**Homo sapiens Cytosolic carboxypeptidase-like protein 5 (AGBL5) [Q8NDL9]**

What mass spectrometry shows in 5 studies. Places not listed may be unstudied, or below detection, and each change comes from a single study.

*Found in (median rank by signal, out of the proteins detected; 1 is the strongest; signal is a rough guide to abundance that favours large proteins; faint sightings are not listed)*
skeletal muscle  no. 2900 of 5100 (1 study)
iPSC-derived dopaminergic neurons  no. 5800 of 8800 (1 study)
HEK293 cells  no. 6100 of 8800 (2 studies, 5900 to 6200)

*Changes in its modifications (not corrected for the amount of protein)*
S809 phosphorylation (Q8NDL9): 4 days vs 0 min of differentiation [human pluripotent stem cells differentiating into cerebral organoids]: 1.6-fold higher (n=4)
S809 phosphorylation (Q8NDL9): 8 days vs 0 min of differentiation [human pluripotent stem cells differentiating into cerebral organoids]: 1.6-fold higher (n=4)